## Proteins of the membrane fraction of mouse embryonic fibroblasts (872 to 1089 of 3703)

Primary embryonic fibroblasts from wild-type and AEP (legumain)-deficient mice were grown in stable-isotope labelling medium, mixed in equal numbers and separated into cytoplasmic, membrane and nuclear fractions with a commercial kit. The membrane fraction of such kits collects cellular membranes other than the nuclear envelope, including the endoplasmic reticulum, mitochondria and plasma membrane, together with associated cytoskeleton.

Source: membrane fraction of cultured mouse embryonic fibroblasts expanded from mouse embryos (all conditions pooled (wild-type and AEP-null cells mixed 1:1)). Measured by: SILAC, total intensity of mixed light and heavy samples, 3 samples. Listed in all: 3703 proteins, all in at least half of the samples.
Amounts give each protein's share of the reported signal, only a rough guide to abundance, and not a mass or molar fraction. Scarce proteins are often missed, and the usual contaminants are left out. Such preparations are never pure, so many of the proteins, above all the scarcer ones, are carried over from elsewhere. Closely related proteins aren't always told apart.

Gene name,Name,Amount (%),Detected in,Known location
Psmd4,26S proteasome non-ATPase regulatory subunit 4,0.013,3/3,
Sec61b,Protein transport protein Sec61 subunit beta,0.013,3/3,endoplasmic reticulum
Cald1,Caldesmon 1,0.013,3/3,
Yif1b,Protein YIF1B,0.012,3/3,endoplasmic reticulum and Golgi
Ptgr3,Prostaglandin reductase-3,0.012,3/3,peroxisome
Twf1,Twinfilin-1,0.012,3/3,cytoplasm and cytoskeleton
Atp6v0d1,V-type proton ATPase subunit d 1,0.012,3/3,membrane and lysosome
Sec62,Translocation protein SEC62,0.012,3/3,endoplasmic reticulum
Nckap1,Nck-associated protein 1,0.012,3/3,cell membrane and cell projection
Psmb2,Proteasome subunit beta type-2,0.012,3/3,cytoplasm and nucleus
Nes,Nestin,0.012,3/3,
Fkbp4,Peptidyl-prolyl cis-trans isomerase FKBP4,0.012,3/3,cytoplasm and cytosol
Adk,Adenosine kinase,0.012,3/3,nucleus and cytoplasm
Scamp3,Secretory carrier-associated membrane protein 3,0.012,3/3,membrane
Cacybp,Calcyclin-binding protein,0.012,3/3,nucleus and cytoplasm
Cpox,"Oxygen-dependent coproporphyrinogen-III oxidase, mitochondrial",0.012,3/3,mitochondrion
FAM120A,Constitutive coactivator of PPAR-gamma-like protein 1,0.012,3/3,cytoplasm and cell membrane
Mcm5,DNA replication licensing factor MCM5,0.012,3/3,nucleus and chromosome
Gbf1,Golgi-specific brefeldin A-resistance guanine nucleotide exchange factor 1,0.012,3/3,Golgi and endoplasmic reticulum
Pabpc4,Polyadenylate-binding protein,0.012,3/3,
Ddx39b,Spliceosome RNA helicase Ddx39b,0.012,3/3,nucleus and cytoplasm
Wars1,"Tryptophan--tRNA ligase, cytoplasmic",0.012,3/3,cytoplasm
Bpnt2,"Golgi-resident adenosine 3',5'-bisphosphate 3'-phosphatase",0.012,3/3,Golgi
Ipo4,Importin-4,0.012,3/3,cytoplasm and nucleus
Ddx5,Probable ATP-dependent RNA helicase DDX5,0.012,3/3,nucleus and nucleolus
Larp1,La-related protein 1,0.012,3/3,cytoplasm and cytoplasmic granule
Snx9,Sorting nexin-9,0.012,3/3,cytoplasmic vesicle membrane and cell membrane
Rexo2,"Oligoribonuclease, mitochondrial",0.012,3/3,mitochondrion and cytoplasm
Bcat2,"Branched-chain-amino-acid aminotransferase, mitochondrial",0.012,3/3,mitochondrion
Loxl3,Lysyl oxidase homolog 3,0.012,3/3,secreted and extracellular space
Hdgf,Hepatoma-derived growth factor,0.012,3/3,nucleus and cytoplasm
Pla2g4a,Cytosolic phospholipase A2,0.012,3/3,cytoplasm and Golgi
Gstm2,Glutathione S-transferase Mu 2,0.012,3/3,cytoplasm
Clpp,"ATP-dependent Clp protease proteolytic subunit, mitochondrial",0.012,3/3,mitochondrion
Arfip1,Arfaptin-1,0.012,3/3,Golgi
Hnrnpa2b1,Heterogeneous nuclear ribonucleoproteins A2/B1,0.012,3/3,nucleus and nucleoplasm
Ptges3,Prostaglandin E synthase 3,0.012,3/3,cytoplasm
Ppfibp1,Liprin-beta-1,0.012,3/3,cytoplasm and cell cortex
Clta,Clathrin light chain A,0.012,3/3,cytoplasmic vesicle membrane and membrane
Ube2n,Ubiquitin-conjugating enzyme E2 N,0.012,3/3,nucleus and cytoplasm
Psmb3,Proteasome subunit beta type-3,0.012,3/3,cytoplasm and nucleus
Rpl37a,Large ribosomal subunit protein eL43,0.012,3/3,cytoplasm
Atxn10,Ataxin-10,0.011,3/3,cytoplasm and perinuclear region
Uqcrfs1,"Cytochrome b-c1 complex subunit Rieske, mitochondrial",0.011,3/3,mitochondrion
Tmtc3,Protein O-mannosyl-transferase TMTC3,0.011,3/3,membrane and endoplasmic reticulum
Cd248,Endosialin,0.011,3/3,membrane
Park7,Parkinson disease protein 7 homolog,0.011,3/3,cell membrane and cytoplasm
Nras,GTPase NRas,0.011,3/3,cell membrane and Golgi
Ybx3,Y-box-binding protein 3,0.011,3/3,cytoplasm and nucleus
Arpc3,Actin-related protein 2/3 complex subunit 3,0.011,3/3,cytoplasm and cytoskeleton
Srm,Spermidine synthase,0.011,3/3,
Slc25a11,Mitochondrial 2-oxoglutarate/malate carrier protein,0.011,3/3,mitochondrion
Pofut1,GDP-fucose protein O-fucosyltransferase 1,0.011,3/3,endoplasmic reticulum
Nucb2,Nucleobindin-2,0.011,3/3,cytoplasm and perikaryon
Get3,ATPase GET3,0.011,3/3,cytoplasm and endoplasmic reticulum
Hars1,"Histidine--tRNA ligase, cytoplasmic",0.011,3/3,cytoplasm
Dhx15,ATP-dependent RNA helicase DHX15,0.011,3/3,nucleus and nucleolus
Vps26a,Vacuolar protein sorting-associated protein 26A,0.011,3/3,cytoplasm and endosome membrane
Fndc3b,Fibronectin type III domain-containing protein 3B,0.011,3/3,membrane
Hmox2,Heme oxygenase 2,0.011,3/3,microsome membrane and endoplasmic reticulum
Gusb,Beta-glucuronidase,0.011,3/3,lysosome and endoplasmic reticulum
Farsa,Phenylalanine--tRNA ligase alpha subunit,0.011,3/3,cytoplasm
Eif2a,Eukaryotic translation initiation factor 2A,0.011,3/3,
Tmx1,Thioredoxin-related transmembrane protein 1,0.011,3/3,endoplasmic reticulum and mitochondrion
Atp1b3,Sodium/potassium-transporting ATPase subunit beta-3,0.011,3/3,apical cell membrane and basolateral cell membrane
Comt,Catechol O-methyltransferase,0.011,3/3,cytoplasm and cell membrane
Fam114a1,Protein Noxp20,0.011,3/3,cytoplasm
Pmpcb,Mitochondrial-processing peptidase subunit beta,0.011,3/3,mitochondrion
Mfge8,Lactadherin,0.011,3/3,membrane and secreted
Ak3,"GTP:AMP phosphotransferase AK3, mitochondrial",0.011,3/3,mitochondrion
Mcm4,DNA replication licensing factor MCM4,0.011,3/3,nucleus and chromosome
Pfkl,"ATP-dependent 6-phosphofructokinase, liver type",0.011,3/3,cytoplasm
Scp2,Sterol carrier protein 2,0.011,3/3,cytoplasm and peroxisome
Alcam,CD166 antigen,0.011,3/3,cell membrane and cell projection
Naa15,"N-alpha-acetyltransferase 15, NatA auxiliary subunit",0.011,3/3,cytoplasm and nucleus
Wdfy1,WD repeat and FYVE domain-containing protein 1,0.011,3/3,early endosome
Pak2,Serine/threonine-protein kinase PAK 2,0.011,3/3,cytoplasm and nucleus
Pgm1,Phosphoglucomutase-1,0.011,3/3,cytoplasm
Plcd1,"1-phosphatidylinositol 4,5-bisphosphate phosphodiesterase delta-1",0.011,3/3,
Rad23b,UV excision repair protein RAD23 homolog B,0.011,3/3,nucleus and cytoplasm
Rangap1,Ran GTPase-activating protein 1,0.011,3/3,cytoplasm and nucleus
Prpf39,Pre-mRNA-processing factor 39,0.011,3/3,nucleus
Hnrnpa3,Heterogeneous nuclear ribonucleoprotein A3,0.011,3/3,nucleus
Psmd5,26S proteasome non-ATPase regulatory subunit 5,0.011,3/3,
Srsf3,Serine/arginine-rich splicing factor 3,0.011,3/3,nucleus and cytoplasm
Ano6,Anoctamin-6,0.011,3/3,cell membrane
Huwe1,E3 ubiquitin-protein ligase HUWE1,0.011,3/3,cytoplasm and nucleus
Pgls,6-phosphogluconolactonase,0.011,3/3,cytoplasm
Ctsl,Procathepsin L,0.011,3/3,lysosome and apical cell membrane
Manf,Mesencephalic astrocyte-derived neurotrophic factor,0.011,3/3,secreted and endoplasmic reticulum
Pafah1b1,Platelet-activating factor acetylhydrolase IB subunit beta,0.011,3/3,cytoplasm and cytoskeleton
Bax,Apoptosis regulator BAX,0.011,3/3,mitochondrion and cytoplasm
Slc44a2,Choline transporter-like protein 2,0.011,3/3,cell membrane and mitochondrion
Ptcd3,Small ribosomal subunit protein mS39,0.011,3/3,mitochondrion
Cycs/Cyct,"Cytochrome c, somatic",0.011,3/3,mitochondrion
Nrp1,Neuropilin-1,0.011,3/3,mitochondrion and cell membrane
Eif1ax,"Eukaryotic translation initiation factor 1A, X-chromosomal",0.011,3/3,cytoplasm
Nsfl1c,NSFL1 cofactor p47,0.011,3/3,nucleus and Golgi
Vps26b,Vacuolar protein sorting-associated protein 26B,0.01,3/3,cytoplasm and membrane
Gfpt1,Glutamine--fructose-6-phosphate aminotransferase [isomerizing] 1,0.01,3/3,
Gdi1,Rab GDP dissociation inhibitor alpha,0.01,3/3,cytoplasm and Golgi
Got1,"Aspartate aminotransferase, cytoplasmic",0.01,3/3,cytoplasm
Ppp1cb,Serine/threonine-protein phosphatase PP1-beta catalytic subunit,0.01,3/3,cytoplasm and nucleus
Elavl1,ELAV-like protein 1,0.01,3/3,cytoplasm and nucleus
Paics,Bifunctional phosphoribosylaminoimidazole carboxylase/phosphoribosylaminoimidazole succinocarboxamide synthetase,0.01,3/3,
Eif4e,Eukaryotic translation initiation factor 4E,0.01,3/3,cytoplasm and p-body
Xpnpep1,Xaa-Pro aminopeptidase 1,0.01,3/3,cytoplasm and cytosol
Ly75,Lymphocyte antigen 75,0.01,3/3,membrane
Kpna2,Importin subunit alpha-1,0.01,3/3,cytoplasm and nucleus
Dync1li1,Cytoplasmic dynein 1 light intermediate chain 1,0.01,3/3,cytoplasm and chromosome
Snap23,Synaptosomal-associated protein 23,0.01,3/3,cell membrane and synapse
Cbx3,Chromobox protein homolog 3,0.01,3/3,nucleus
Tes,Testin,0.01,3/3,cytoplasm and cell junction
Ttll12,Tubulin--tyrosine ligase-like protein 12,0.01,3/3,cytoplasm and midbody
Hadh,"Hydroxyacyl-coenzyme A dehydrogenase, mitochondrial",0.01,3/3,mitochondrion and nucleus
Grb10,Growth factor receptor-bound protein 10,0.01,3/3,cytoplasm
Src/Yes1/Fyn/…,Proto-oncogene tyrosine-protein kinase Src,0.01,3/3,cell membrane and mitochondrion
Slc12a4,Solute carrier family 12 member 4,0.01,3/3,cell membrane
Atl2,Atlastin-2,0.01,3/3,endoplasmic reticulum
Ndufv2,"NADH dehydrogenase [ubiquinone] flavoprotein 2, mitochondrial",0.01,3/3,mitochondrion
Coro1c,Coronin-1C,0.01,3/3,cell membrane and cell projection
Otub1,Ubiquitin thioesterase OTUB1,0.01,3/3,cytoplasm
Nbas,Neuroblastoma amplified sequence,0.01,3/3,
Eif4b,Eukaryotic translation initiation factor 4B,0.0099,3/3,
Apex1,DNA repair nuclease/redox regulator APEX1,0.0099,3/3,nucleus and nucleolus
Kpna3,Importin subunit alpha-4,0.0099,3/3,cytoplasm and nucleus
Poglut3,Protein O-glucosyltransferase 3,0.0099,3/3,endoplasmic reticulum
Rtn3,Reticulon-3,0.0099,3/3,endoplasmic reticulum and Golgi
Kdsr,3-ketodihydrosphingosine reductase,0.0098,3/3,endoplasmic reticulum
Rhog,Rho-related GTP-binding protein RhoG,0.0098,3/3,cell membrane
Hgs,Hepatocyte growth factor-regulated tyrosine kinase substrate,0.0098,3/3,cytoplasm and early endosome membrane
Hibch,"3-hydroxyisobutyryl-CoA hydrolase, mitochondrial",0.0098,3/3,mitochondrion
Prkaca,cAMP-dependent protein kinase catalytic subunit alpha,0.0098,3/3,cytoplasm and cell membrane
Slc25a13,"Electrogenic aspartate/glutamate antiporter SLC25A13, mitochondrial",0.0097,3/3,mitochondrion
Serpine1,Plasminogen activator inhibitor 1,0.0097,3/3,secreted
Cd63,CD63 antigen,0.0097,3/3,cell membrane and lysosome
Ndufb10,NADH dehydrogenase [ubiquinone] 1 beta subcomplex subunit 10,0.0096,3/3,mitochondrion
Idh1,Isocitrate dehydrogenase [NADP] cytoplasmic,0.0096,3/3,cytoplasm and cytosol
Mydgf,Myeloid-derived growth factor,0.0095,3/3,secreted and endoplasmic reticulum
Srsf2,Serine/arginine-rich splicing factor 2,0.0095,3/3,nucleus and nucleoplasm
Lss,Lanosterol synthase,0.0095,3/3,endoplasmic reticulum
Stt3b,Dolichyl-diphosphooligosaccharide--protein glycosyltransferase subunit STT3B,0.0095,3/3,endoplasmic reticulum
Stx7,Syntaxin-7,0.0095,3/3,early endosome membrane
Spcs2,Signal peptidase complex subunit 2,0.0095,3/3,endoplasmic reticulum
Ethe1,"Persulfide dioxygenase ETHE1, mitochondrial",0.0094,3/3,cytoplasm and nucleus
Dock7,Dedicator of cytokinesis protein 7,0.0094,3/3,cell projection and axon
Bcl2l13,Bcl-2-like protein 13,0.0094,3/3,mitochondrion
Sbds,Ribosome maturation protein SBDS,0.0094,3/3,cytoplasm and nucleus
P3h4,Endoplasmic reticulum protein SC65,0.0094,3/3,endoplasmic reticulum
Gatd3,"Glutamine amidotransferase-like class 1 domain-containing protein 3, mitochondrial",0.0093,3/3,mitochondrion
Acadm,"Medium-chain specific acyl-CoA dehydrogenase, mitochondrial",0.0093,3/3,mitochondrion
Scarb2,Lysosome membrane protein 2,0.0093,3/3,lysosome
Pnp,Purine nucleoside phosphorylase,0.0093,3/3,cytoplasm
Supt16h,FACT complex subunit SPT16,0.0093,3/3,nucleus and chromosome
Mcm3,DNA replication licensing factor MCM3,0.0092,3/3,nucleus and chromosome
Irgm1,Immunity-related GTPase family M protein 1,0.0092,3/3,Golgi and cell membrane
Srsf6,Serine/arginine-rich splicing factor 6,0.0092,3/3,nucleus
Mecr,"Enoyl-[acyl-carrier-protein] reductase, mitochondrial",0.0092,3/3,mitochondrion
Fkbp1a,Peptidyl-prolyl cis-trans isomerase FKBP1A,0.0092,3/3,cytoplasm and cytosol
Pdcl3,Phosducin-like protein 3,0.0091,3/3,cytoplasm and perinuclear region
Prcp,Lysosomal Pro-X carboxypeptidase,0.0091,3/3,lysosome
Glb1,Beta-galactosidase,0.009,3/3,lysosome
Rab5b,Ras-related protein Rab-5B,0.009,3/3,cell membrane and early endosome membrane
Tmed4,Transmembrane emp24 domain-containing protein 4,0.009,3/3,endoplasmic reticulum
Psap,Prosaposin,0.009,3/3,secreted and lysosome
Atp5mg,"ATP synthase F(0) complex subunit g, mitochondrial",0.0089,3/3,mitochondrion
Dnajb4,DnaJ homolog subfamily B member 4,0.0089,3/3,cytoplasm and cell membrane
Srsf1,Serine/arginine-rich splicing factor 1,0.0089,3/3,cytoplasm and nucleus
Sf3b3,Splicing factor 3B subunit 3,0.0089,3/3,nucleus
Pitpna,Phosphatidylinositol transfer protein alpha isoform,0.0088,3/3,cytoplasm and nucleus
Eif3j2/Eif3j1,Eukaryotic translation initiation factor 3 subunit J-B,0.0088,3/3,cytoplasm
Plin3,Perilipin-3,0.0088,3/3,lipid droplet and endosome membrane
Afg3l2,Mitochondrial inner membrane m-AAA protease component AFG3L2,0.0088,3/3,mitochondrion
Ndufa13,NADH dehydrogenase [ubiquinone] 1 alpha subcomplex subunit 13,0.0088,3/3,mitochondrion and nucleus
Fam3c,Protein FAM3C,0.0087,3/3,secreted and cytoplasmic vesicle
Slc25a20,Mitochondrial carnitine/acylcarnitine carrier protein,0.0087,3/3,mitochondrion
Cfl2,Cofilin-2,0.0087,3/3,nucleus and cytoplasm
Dynll1,"Dynein light chain 1, cytoplasmic",0.0087,3/3,cytoplasm and cytoskeleton
Hbs1l,HBS1-like protein,0.0086,2/3,cytoplasm
Nudc,Nuclear migration protein nudC,0.0086,3/3,cytoplasm and cytoskeleton
Poldip2,Polymerase delta-interacting protein 2,0.0086,3/3,mitochondrion and nucleus
Tnc,Tenascin,0.0086,3/3,secreted and extracellular space
Degs1,Sphingolipid delta(4)-desaturase DES1,0.0085,3/3,mitochondrion and endoplasmic reticulum
Nt5dc3,5'-nucleotidase domain-containing protein 3,0.0085,3/3,
Plxna1,Plexin-A1,0.0085,3/3,cell membrane
Ubqln2,Ubiquilin-2,0.0084,3/3,cytoplasm and nucleus
Sugt1,Protein SGT1 homolog,0.0084,3/3,cytoplasm and nucleus
Ptrh2,"Peptidyl-tRNA hydrolase 2, mitochondrial",0.0084,3/3,mitochondrion
Dap3,Small ribosomal subunit protein mS29,0.0084,3/3,mitochondrion
Col6a1,Collagen alpha-1(VI) chain,0.0084,3/3,secreted and extracellular space
Cpne1,Copine-1,0.0083,3/3,nucleus and cytoplasm
Cul1,Cullin-1,0.0083,3/3,
Gpx1,Glutathione peroxidase 1,0.0083,3/3,cytoplasm and mitochondrion
Ssrp1,FACT complex subunit SSRP1,0.0083,3/3,nucleus and chromosome
Ppa1,Inorganic pyrophosphatase,0.0083,3/3,cytoplasm
Tpd52l2,Tumor protein D54,0.0083,3/3,
Ndufb4,NADH dehydrogenase [ubiquinone] 1 beta subcomplex subunit 4,0.0083,3/3,mitochondrion
Fabp5,Fatty acid-binding protein 5,0.0082,3/3,cytoplasm and nucleus
Pbxip1,Pre-B-cell leukemia transcription factor-interacting protein 1,0.0082,3/3,cytoplasm and cytoskeleton
Atp2b1/Atp2b4,Plasma membrane calcium-transporting ATPase 1,0.0082,3/3,cell membrane and basolateral cell membrane
Fxr2,RNA-binding protein FXR2,0.0082,3/3,cytoplasm and cytoplasmic ribonucleoprotein granule
Pcyox1l,Prenylcysteine oxidase 1-like,0.0082,3/3,secreted
Lims1,LIM and senescent cell antigen-like-containing domain protein 1,0.0081,3/3,cell junction and focal adhesion
Naxe,NAD(P)H-hydrate epimerase,0.0081,3/3,mitochondrion and secreted
Map2k1,Dual specificity mitogen-activated protein kinase kinase 1,0.0081,3/3,cytoplasm and cytoskeleton
Egfr,Epidermal growth factor receptor,0.0081,3/3,cell membrane and endoplasmic reticulum
Nae1,NEDD8-activating enzyme E1 regulatory subunit,0.0081,3/3,cell membrane
Nipsnap2,Protein NipSnap homolog 2,0.008,3/3,mitochondrion and cytoplasm
Timm44,Mitochondrial import inner membrane translocase subunit TIM44,0.008,3/3,mitochondrion
Ndufa8,NADH dehydrogenase [ubiquinone] 1 alpha subcomplex subunit 8,0.008,3/3,mitochondrion
Mapk3,Mitogen-activated protein kinase 3,0.008,3/3,cytoplasm and nucleus
Mthfd2,"Bifunctional methylenetetrahydrofolate dehydrogenase/cyclohydrolase, mitochondrial",0.008,3/3,mitochondrion
Arhgdib,Rho GDP-dissociation inhibitor 2,0.008,3/3,cytoplasm and cytosol
Dnm1l,Dynamin-1-like protein,0.008,3/3,cytoplasm and cytosol
Nedd4l,E3 ubiquitin-protein ligase NEDD4-like,0.008,3/3,cytoplasm and Golgi
Lmod1,Leiomodin-1,0.008,3/3,cytoplasm and myofibril
Atp13a1,Endoplasmic reticulum transmembrane helix translocase,0.008,3/3,endoplasmic reticulum
Purb,Transcriptional regulator protein Pur-beta,0.0079,3/3,nucleus